Cd207 – C-type lectin domain family 4 member K in Mus musculus

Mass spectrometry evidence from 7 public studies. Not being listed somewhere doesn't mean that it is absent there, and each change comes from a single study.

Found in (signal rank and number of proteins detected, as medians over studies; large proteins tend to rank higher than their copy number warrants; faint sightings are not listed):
* skin [rank 1800 of 2600 (2 studies, 1700 to 1900)]
* paw skin [rank 3500 of 6900 (2 studies, 3300 to 3700)]
* spleen [rank 4400 of 6600 (1 study)]

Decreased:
* back skin of adult mice | imiquimod with vehicle gel vs vehicle gel only | 2.4x (n=6)

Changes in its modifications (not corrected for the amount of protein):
* S36 phosphorylation (Q8VBX4): cortex of 4-6 week-old mice | TrkC D240A;D242A knock-in vs wild type | 1.5x higher (n=4)